**PA0925 (DUF306 domain-containing protein) in Pseudomonas aeruginosa**

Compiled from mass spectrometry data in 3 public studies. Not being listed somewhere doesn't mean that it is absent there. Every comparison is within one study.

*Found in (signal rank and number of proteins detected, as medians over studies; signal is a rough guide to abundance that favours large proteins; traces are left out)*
  cultured cells  #2300 of 3800 (3 studies, 1800 to 2700)

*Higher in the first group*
  carbenicillin (4 h) vs untreated 4 h control — Pseudomonas aeruginosa clinical isolate LESB58 grown in cation-adjusted Mueller-Hinton broth — 4.4× (n=4)
  piperacillin (4 h) vs untreated 4 h control — Pseudomonas aeruginosa clinical isolate LESB58 grown in cation-adjusted Mueller-Hinton broth — 1.5× (n=4)